**Proteus mirabilis hemH, Ferrochelatase [B4F1Q1]**

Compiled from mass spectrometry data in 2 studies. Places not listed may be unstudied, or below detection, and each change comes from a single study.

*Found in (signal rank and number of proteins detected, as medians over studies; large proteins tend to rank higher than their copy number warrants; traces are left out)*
- biofilm (Proteus mirabilis with Escherichia coli); no. 740 of 5300 (1 study)
- biofilm (Proteus mirabilis with Escherichia coli with Enterococcus faecalis); no. 770 of 5700 (1 study)
- biofilm (Proteus mirabilis with Enterococcus faecalis); no. 730 of 5000 (1 study)
- cultured cells; no. 690 of 1700 (1 study)